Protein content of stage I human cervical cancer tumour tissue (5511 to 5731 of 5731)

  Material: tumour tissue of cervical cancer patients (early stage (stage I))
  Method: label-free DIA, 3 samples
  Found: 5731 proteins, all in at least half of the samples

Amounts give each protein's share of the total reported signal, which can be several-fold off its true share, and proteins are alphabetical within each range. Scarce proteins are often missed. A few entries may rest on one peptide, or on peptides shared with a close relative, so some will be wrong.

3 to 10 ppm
gene	protein_id
CCM2	Q9BSQ5
CELSR1	Q9NYQ6
CELSR2	Q9HCU4
COMMD10	Q9Y6G5
DAAM1	Q9Y4D1
GRAMD4	Q6IC98
GRSF1	Q12849
INTS8	Q75QN2
KDM3A	Q9Y4C1
MID1	O15344
NDC80	O14777
PPIL2	Q13356
PUSL1	Q8N0Z8
SCD5	Q86SK9
SMG8	Q8ND04
SP110	Q9HB58
SPTB	P11277
TAF9/TAF9B	Q16594

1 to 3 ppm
gene	accession
ABCC3	O15438
ACTB	P60709
ADSS1	Q8N142
AGAP3	Q96P47
ALG9	Q9H6U8
ANAPC13	Q9BS18
ANAPC5	Q9UJX4
ANKZF1	Q9H8Y5
ARFRP1	Q13795
ARHGAP21	Q5T5U3
ARHGAP30	Q7Z6I6
ARL14EP	Q8N8R7
ARMH3	Q5T2E6
ARSD	P51689
ATG9A	Q7Z3C6
ATL1	Q8WXF7
BACH1	O14867
BIRC6	Q9NR09
BLNK	Q8WV28
BTD	P43251
CASP14	P31944
CASTOR1/CASTOR2	Q8WTX7
CCNL1	Q9UK58
CDC42BPG	Q6DT37
CDK19/CDK8	Q9BWU1
CENPV	Q7Z7K6
CGN	Q9P2M7
CNTN1	Q12860
COA5	Q86WW8
CPM	P14384
CRYBG3	Q68DQ2
CSPG4	Q6UVK1
CSTF2T	Q9H0L4
CUSTOS	Q96C57
CWC22	Q9HCG8
CXCL17	Q6UXB2
DECR2	Q9NUI1
DENND1B/DENND1C	Q6P3S1
DHPS	P49366
DHRS11	Q6UWP2
DTD2	Q96FN9
EED	O75530
EHF	Q9NZC4
ENOSF1	Q7L5Y1
ENPP2	Q13822
ENSG00000078269	ENST00000638626
ENSG00000079432	ENST00000572681
ENSG00000106211	ENST00000429938
ENSG00000142396	ENST00000413518
ENSG00000163631	ENST00000621085
ENSG00000197043	ENST00000521512
EP400	Q96L91
EPB41L5	Q9HCM4
ERCC1	P07992
ERICH1	Q86X53
F13B	P05160
FADS2	O95864
FAM76B	Q5HYJ3
FAR1	Q8WVX9
FBXL18	Q96ME1
FBXL8	Q96CD0
FCF1	Q9Y324
FGD4	Q96M96
FHOD1	Q9Y613
FOCAD	Q5VW36
GCC2	Q8IWJ2
GNE	Q9Y223
GNL2	Q13823
GPATCH8	Q9UKJ3
GSTCD	Q8NEC7
GTF2H1	P32780
HAUS3	Q68CZ6
ID1	P41134
INTS6	Q9UL03
IRAK1	P51617
JAK1	P23458
KIDINS220	Q9ULH0
KIF15	Q9NS87
KIF2C	Q99661
KNSTRN	Q9Y448
KXD1	Q9BQD3
LEPROT	O15243
LPCAT4	Q643R3
MCL1	Q07820
MDN1	Q9NU22
MED23	Q9ULK4
MED24	O75448
MED27	Q6P2C8
MEF2D	Q14814
MINDY1	Q8N5J2
MRPS33	Q9Y291
MTMR3	Q13615
MTPAP	Q9NVV4
MZT2A	Q6P582
NCAPG2	Q86XI2
NDC1	Q9BTX1
NFX1	Q12986
NMT2	O60551
NOTCH1	P46531
PACS2	Q86VP3
PADI2	Q9Y2J8
PCNT	O95613
PDE4DIP	Q5VU43
PEX16	Q9Y5Y5
PFKFB3	Q16875
PHLDB2	Q86SQ0
PLD2	O14939
PLEKHA7	Q6IQ23
POLR3D	P05423
PRKCZ	Q05513
PRPF39	Q86UA1
PXK	Q7Z7A4
QRSL1	Q9H0R6
RAB11FIP5	Q9BXF6
RAB33B	Q9H082
RAB7B	Q96AH8
RAP2A	P10114
RASA3	Q14644
REPS1	Q96D71
RFFL	Q8WZ73
RHBDF2	Q6PJF5
RIPK3	Q9Y572
RNF14	Q9UBS8
RPAP2	Q8IXW5
RPF2	Q9H7B2
SAAL1	Q96ER3
SCRN3	Q0VDG4
SDAD1	Q9NVU7
SERPINB10	P48595
SERPINE2	P07093
SH2D4A	Q9H788
SLC12A4	Q9UP95
SLC15A3	Q8IY34
SLC30A9	Q6PML9
SMARCAD1	Q9H4L7
SPOUT1	Q5T280
SPTA1	P02549
SULF1	Q8IWU6
SZT2	Q5T011
TBC1D24	Q9ULP9
TBC1D8B	Q0IIM8
TCP11L1	Q9NUJ3
TFIP11	Q9UBB9
TK2	O00142
TMEM160	Q9NX00
TMEM63B	Q5T3F8
TP53I11	O14683
TRABD	Q9H4I3
TRIM3	O75382
TRIO	O75962
TRMT1L	Q7Z2T5
TRMT2A	Q8IZ69
TRPM4	Q8TD43
UBE2J1	Q9Y385
UBE2S	Q16763
UTP3	Q9NQZ2
VANGL1	Q8TAA9
VPS13A	Q96RL7
WDFY4	Q6ZS81
WDR59	Q6PJI9
WDR89	Q96FK6
YJU2	Q9BW85
ZGPAT	Q8N5A5
ZNF622	Q969S3

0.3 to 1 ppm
gene	protein_id
ARHGEF5	Q12774
ATG12	O94817
ATXN7L3B	Q96GX2
CADM4	Q8NFZ8
FBXO30	Q8TB52
FBXO42	Q6P3S6
GPRC5C	Q9NQ84
GSE1	Q14687
HBZ	P02008
IFT43	Q96FT9
IGHV1-46	P01743
JAG1	P78504
KCNN4	O15554
LETMD1	Q6P1Q0
MAP3K7	O43318
MTSS2	Q765P7
MYO10	Q9HD67
NBL1	P41271
NOL7	Q9UMY1
NSMAF	Q92636
POTEI	P0CG38
POU2F1	P14859
RABGAP1L	Q5R372
RNF149	Q8NC42
RREB1	Q92766
RUFY2	Q8WXA3
SYDE1	Q6ZW31
TDP1	Q9NUW8
ZFYVE21	Q9BQ24

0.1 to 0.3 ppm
symbol	accession
AP5B1	Q2VPB7
FAM53C	Q9NYF3
FIG4	Q92562
ODF2	Q5BJF6
TIMELESS	Q9UNS1

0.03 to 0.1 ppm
symbol	accession
MMS22L	Q6ZRQ5

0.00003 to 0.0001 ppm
gene_name	accession
TJP3	O95049

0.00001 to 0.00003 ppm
gene	protein_id
CCDC85C	A6NKD9
DUOXA1	Q1HG43
SBSPON	Q8IVN8